# Bos taurus SHC-transforming protein 1 (SHC1)

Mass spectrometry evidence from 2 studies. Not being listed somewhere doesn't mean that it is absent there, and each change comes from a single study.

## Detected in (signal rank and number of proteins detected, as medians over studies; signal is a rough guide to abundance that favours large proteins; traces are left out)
- MDBK cells  rank 960 of 3100 (1 study)
- MDBK cells (Bos taurus with Caprine alphaherpesvirus 1)  rank 970 of 3100 (1 study)
- myoblasts  rank 2300 of 4800 (1 study)